**LOC100381284 (Serine/threonine-protein phosphatase) in Zea mays [B4G1M9]**

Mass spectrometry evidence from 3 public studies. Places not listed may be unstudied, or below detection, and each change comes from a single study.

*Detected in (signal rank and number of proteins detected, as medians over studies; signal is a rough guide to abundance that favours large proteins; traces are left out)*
* root (Zea mays with Herbaspirillum seropedicae) [rank 580 of 1000 (1 study)]
* leaf [rank 790 of 1500 (1 study)]
* root [rank 850 of 1600 (2 studies, 700 to 1000)]

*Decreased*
* Herbaspirillum seropedicae HRC54 inoculation vs uninoculated [roots of maize seedlings (var. Dekalb 7815) grown in CaCl2 solution]: 1.8x (n=3)